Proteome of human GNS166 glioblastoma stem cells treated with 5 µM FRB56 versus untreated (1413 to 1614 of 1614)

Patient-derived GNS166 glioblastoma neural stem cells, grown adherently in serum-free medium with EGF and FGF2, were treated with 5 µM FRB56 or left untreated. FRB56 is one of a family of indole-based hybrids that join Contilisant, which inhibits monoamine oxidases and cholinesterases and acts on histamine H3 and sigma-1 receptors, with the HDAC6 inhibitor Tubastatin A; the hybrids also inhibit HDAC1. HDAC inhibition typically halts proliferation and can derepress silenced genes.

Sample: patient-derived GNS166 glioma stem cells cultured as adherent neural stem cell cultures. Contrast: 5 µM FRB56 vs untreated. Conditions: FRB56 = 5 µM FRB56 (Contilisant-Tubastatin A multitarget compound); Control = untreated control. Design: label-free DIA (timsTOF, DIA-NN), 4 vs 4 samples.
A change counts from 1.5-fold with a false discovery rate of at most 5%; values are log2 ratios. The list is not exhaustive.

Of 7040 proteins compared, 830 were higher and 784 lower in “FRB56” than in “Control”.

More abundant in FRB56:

| gene | accession | log2 ratio | consistent replicates |
| --- | --- | --- | --- |
| IGSF8 | Q969P0 | +0.7 | 4/4 |
| OGA | O60502 | +0.7 | 4/4 |
| ANKRD46 | Q86W74 | +0.6 | 4/4 |
| DGAT1 | O75907 | +0.6 | 4/4 |
| TRIP10 | Q15642 | +0.6 | 4/4 |
| DNAJC16 | Q9Y2G8 | +0.6 | 4/4 |
| ATP6V1D | Q9Y5K8 | +0.6 | 4/4 |
| SOD1 | P00441 | +0.6 | 4/4 |
| BTBD10 | Q9BSF8 | +0.6 | 4/4 |
| PRDX6 | P30041 | +0.6 | 4/4 |
| PHF3 | Q92576 | +0.6 | 4/4 |
| TAB3 | Q8N5C8 | +0.6 | 4/4 |
| AGTPBP1 | Q9UPW5 | +0.6 | 4/4 |
| TMED9 | Q9BVK6 | +0.6 | 4/4 |
| NPTN | Q9Y639 | +0.6 | 4/4 |
| PTGR2 | Q8N8N7 | +0.6 | 4/4 |
| ATP6V1B2 | P21281 | +0.6 | 4/4 |
| BLVRA | P53004 | +0.6 | 4/4 |
| ROCK2 | O75116 | +0.6 | 4/4 |
| CAPG | P40121 | +0.6 | 4/4 |
| HSPA5 | P11021 | +0.6 | 4/4 |
| AMPD2 | Q01433 | +0.6 | 4/4 |
| RGP1 | Q92546 | +0.6 | 4/4 |
| SLC25A44 | Q96H78 | +0.6 | 4/4 |
| TALDO1 | P37837 | +0.6 | 4/4 |
| WDR47 | O94967 | +0.6 | 4/4 |
| JAGN1 | Q8N5M9 | +0.6 | 4/4 |
| CHID1 | Q9BWS9 | +0.6 | 4/4 |
| SLC26A2 | P50443 | +0.6 | 4/4 |
| PHLDB3 | Q6NSJ2 | +0.6 | 4/4 |
| THEM4 | Q5T1C6 | +0.6 | 4/4 |
| PPP2R5B | Q15173 | +0.6 | 4/4 |
| NXN | Q6DKJ4 | +0.6 | 4/4 |
| CALCOCO1 | Q9P1Z2 | +0.6 | 4/4 |
| MTDH | Q86UE4 | +0.6 | 4/4 |
| ARVCF | O00192 | +0.6 | 4/4 |
| TM2D3 | Q9BRN9 | +0.6 | 4/4 |
| CLN8 | Q9UBY8 | +0.6 | 4/4 |
| SCPEP1 | Q9HB40 | +0.6 | 4/4 |
| BAIAP2 | Q9UQB8 | +0.6 | 4/4 |
| FCHSD1 | Q86WN1 | +0.6 | 4/4 |
| INPP5K | Q9BT40 | +0.6 | 4/4 |
| ARF5 | P84085 | +0.6 | 4/4 |
| ABHD10 | Q9NUJ1 | +0.6 | 4/4 |
| ALG11 | Q2TAA5 | +0.6 | 4/4 |
| SLC35F6 | Q8N357 | +0.6 | 4/4 |
| PPP2CB | P62714 | +0.6 | 4/4 |
| SEL1L | Q9UBV2 | +0.6 | 4/4 |
| SAMHD1 | Q9Y3Z3 | +0.6 | 4/4 |
| BBS7 | Q8IWZ6 | +0.6 | 4/4 |
| SIPA1 | Q96FS4 | +0.6 | 4/4 |
| CELSR2 | Q9HCU4 | +0.6 | 4/4 |
| SARS1 | P49591 | +0.6 | 4/4 |
| PNP | P00491 | +0.6 | 4/4 |
| SWAP70 | Q9UH65 | +0.6 | 4/4 |
| NIT1 | Q86X76 | +0.6 | 4/4 |
| PPP3CA | Q08209 | +0.6 | 4/4 |
| GDI1 | P31150 | +0.6 | 4/4 |
| STAM | Q92783 | +0.6 | 4/4 |
| HEATR5A | Q86XA9 | +0.6 | 4/4 |
| SLC38A10 | Q9HBR0 | +0.6 | 4/4 |
| PPM1L | Q5SGD2 | +0.6 | 4/4 |
| EPS15 | P42566 | +0.6 | 4/4 |
| PDK3 | Q15120 | +0.6 | 4/4 |
| ASAP1 | Q9ULH1 | +0.6 | 4/4 |
| GSPT2 | Q8IYD1 | +0.6 | 4/4 |
| BTBD8 | Q5XKL5 | +0.6 | 4/4 |
| RRAS2 | P62070 | +0.6 | 4/4 |
| TBPL1 | P62380 | +0.6 | 4/4 |
| MBLAC2 | Q68D91 | +0.6 | 4/4 |
| AGPAT4 | Q9NRZ5 | +0.6 | 4/4 |
| NECAP1 | Q8NC96 | +0.6 | 4/4 |
| ZBTB10 | Q96DT7 | +0.6 | 4/4 |
| PIN4 | Q9Y237 | +0.6 | 4/4 |
| RB1CC1 | Q8TDY2 | +0.6 | 4/4 |
| CDKL5 | O76039 | +0.6 | 4/4 |
| ITGA5 | P08648 | +0.6 | 4/4 |
| HLTF | Q14527 | +0.6 | 4/4 |
| HIF1AN | Q9NWT6 | +0.6 | 4/4 |
| STK38 | Q15208 | +0.6 | 4/4 |
| PRPS2 | P11908 | +0.6 | 4/4 |
| BICD2 | Q8TD16 | +0.6 | 4/4 |
| HSD17B12 | Q53GQ0 | +0.6 | 4/4 |
| TIMP3 | P35625 | +0.6 | 4/4 |
| SREBF1 | P36956 | +0.6 | 4/4 |
| JUP | P14923 | +0.6 | 4/4 |
| NUB1 | Q9Y5A7 | +0.6 | 4/4 |
| CDKN2AIP | Q9NXV6 | +0.6 | 4/4 |
| LAMP1 | P11279 | +0.6 | 4/4 |
| PDE4DIP | Q5VU43 | +0.6 | 4/4 |
| TMTC3 | Q6ZXV5 | +0.6 | 4/4 |
| LACTB | P83111 | +0.6 | 4/4 |
| EPB41L2 | O43491 | +0.6 | 4/4 |
| NPC1 | O15118 | +0.6 | 4/4 |
| HK2 | P52789 | +0.6 | 4/4 |
| MCOLN1 | Q9GZU1 | +0.6 | 4/4 |
| PIGA | P37287 | +0.6 | 4/4 |
| CAP1 | Q01518 | +0.6 | 4/4 |
| SPTLC1 | O15269 | +0.6 | 4/4 |
| POR | P16435 | +0.6 | 4/4 |
| PPP2R5A | Q15172 | +0.6 | 4/4 |
| ATG2A | Q2TAZ0 | +0.6 | 4/4 |
| NRDC | O43847 | +0.6 | 4/4 |
| SPPL2B | Q8TCT7 | +0.6 | 4/4 |
| EIF5B | O60841 | +0.6 | 4/4 |
| MIF4GD | A9UHW6 | +0.6 | 4/4 |
| NMT2 | O60551 | +0.6 | 4/4 |
| SBNO1 | A3KN83 | +0.6 | 4/4 |
| BTBD2 | Q9BX70 | +0.6 | 4/4 |
| FAF1 | Q9UNN5 | +0.6 | 4/4 |
| ACP1 | P24666 | +0.6 | 4/4 |
| CAT | P04040 | +0.6 | 4/4 |
| CFL1 | P23528 | +0.6 | 4/4 |
| SIL1 | Q9H173 | +0.6 | 4/4 |
| CARS1 | P49589 | +0.6 | 4/4 |

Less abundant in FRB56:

| symbol | accession | log2 ratio | consistent replicates |
| --- | --- | --- | --- |
| EIPR1 | Q53HC9 | -0.6 | 4/4 |
| NLRX1 | Q86UT6 | -0.6 | 4/4 |
| PIP5K1A | Q99755 | -0.6 | 4/4 |
| SURF4 | O15260 | -0.6 | 4/4 |
| SETD2 | Q9BYW2 | -0.6 | 4/4 |
| CORO2B | Q9UQ03 | -0.6 | 4/4 |
| VPS36 | Q86VN1 | -0.6 | 4/4 |
| NUFIP1 | Q9UHK0 | -0.6 | 4/4 |
| PARP9 | Q8IXQ6 | -0.6 | 4/4 |
| MEST | Q5EB52 | -0.6 | 4/4 |
| SH3GLB1 | Q9Y371 | -0.6 | 4/4 |
| WWOX | Q9NZC7 | -0.6 | 4/4 |
| DDO | Q99489 | -0.6 | 4/4 |
| HERC2 | O95714 | -0.6 | 4/4 |
| PLXNB1 | O43157 | -0.6 | 4/4 |
| DNAJB12 | Q9NXW2 | -0.6 | 4/4 |
| ATP5MF | P56134 | -0.6 | 4/4 |
| CWC25 | Q9NXE8 | -0.6 | 4/4 |
| NCSTN | Q92542 | -0.6 | 4/4 |
| NDC80 | O14777 | -0.6 | 3/3 |
| SAP30 | O75446 | -0.6 | 4/4 |
| KLHL22 | Q53GT1 | -0.6 | 4/4 |
| CASKIN2 | Q8WXE0 | -0.6 | 4/4 |
| TAF6L | Q9Y6J9 | -0.6 | 4/4 |
| MGRN1 | O60291 | -0.6 | 4/4 |
| LARP1 | Q6PKG0 | -0.6 | 4/4 |
| VPS45 | Q9NRW7 | -0.6 | 4/4 |
| CTPS2 | Q9NRF8 | -0.6 | 4/4 |
| CHMP3 | Q9Y3E7 | -0.6 | 4/4 |
| ABR | Q12979 | -0.6 | 4/4 |
| DEK | P35659 | -0.6 | 4/4 |
| POLR3B | Q9NW08 | -0.6 | 4/4 |
| ZHX3 | Q9H4I2 | -0.6 | 4/4 |
| STAT3 | P40763 | -0.6 | 4/4 |
| HIRIP3 | Q9BW71 | -0.6 | 4/4 |
| C11orf68 | Q9H3H3 | -0.6 | 4/4 |
| PM20D2 | Q8IYS1 | -0.6 | 4/4 |
| N4BP1 | O75113 | -0.6 | 4/4 |
| ALG8 | Q9BVK2 | -0.6 | 4/4 |
| ZDHHC5 | Q9C0B5 | -0.6 | 4/4 |
| PHIP | Q8WWQ0 | -0.6 | 4/4 |
| TRIO | O75962 | -0.6 | 4/4 |
| ENC1 | O14682 | -0.6 | 4/4 |
| FBXO7 | Q9Y3I1 | -0.6 | 4/4 |
| TOR3A | Q9H497 | -0.6 | 4/4 |
| NNT | Q13423 | -0.6 | 4/4 |
| TANGO6 | Q9C0B7 | -0.6 | 4/4 |
| TMEM214 | Q6NUQ4 | -0.6 | 4/4 |
| HMGCS1 | Q01581 | -0.6 | 4/4 |
| PRRC2B | Q5JSZ5 | -0.6 | 4/4 |
| GULP1 | Q9UBP9 | -0.6 | 4/4 |
| DECR2 | Q9NUI1 | -0.6 | 4/4 |
| RNF213 | Q63HN8 | -0.6 | 4/4 |
| VIRMA | Q69YN4 | -0.6 | 4/4 |
| YARS2 | Q9Y2Z4 | -0.6 | 4/4 |
| THBS1 | P07996 | -0.6 | 4/4 |
| CHST14 | Q8NCH0 | -0.6 | 4/4 |
| SH3D19 | Q5HYK7 | -0.6 | 4/4 |
| NIF3L1 | Q9GZT8 | -0.6 | 4/4 |
| STXBP3 | O00186 | -0.6 | 4/4 |
| TUBGCP2 | Q9BSJ2 | -0.6 | 4/4 |
| DTYMK | P23919 | -0.6 | 4/4 |
| MMAB | Q96EY8 | -0.6 | 4/4 |
| MTA2 | O94776 | -0.6 | 4/4 |
| TMEM132A | Q24JP5 | -0.6 | 4/4 |
| EPHB4 | P54760 | -0.6 | 4/4 |
| SELENON | Q9NZV5 | -0.6 | 4/4 |
| RPS23 | P62266 | -0.6 | 4/4 |
| C8orf33 | Q9H7E9 | -0.6 | 4/4 |
| AP5B1 | Q2VPB7 | -0.6 | 4/4 |
| GPC4 | O75487 | -0.6 | 4/4 |
| RAB27B | O00194 | -0.6 | 4/4 |
| ERAP1 | Q9NZ08 | -0.6 | 4/4 |
| ZNF830 | Q96NB3 | -0.6 | 4/4 |
| TFAP2C | Q92754 | -0.6 | 4/4 |
| KDM4B | O94953 | -0.6 | 4/4 |
| UGDH | O60701 | -0.6 | 4/4 |
| CDK4 | P11802 | -0.6 | 4/4 |
| ZFP91 | Q96JP5 | -0.6 | 4/4 |
| PARP16 | Q8N5Y8 | -0.6 | 4/4 |
| ANO6 | Q4KMQ2 | -0.6 | 4/4 |
| TNPO2 | O14787 | -0.6 | 4/4 |
| ANKRD40 | Q6AI12 | -0.6 | 4/4 |
| SNX13 | Q9Y5W8 | -0.6 | 4/4 |
| MYADM | Q96S97 | -0.6 | 4/4 |
| CUL1 | Q13616 | -0.6 | 4/4 |
| EIF2D | P41214 | -0.6 | 4/4 |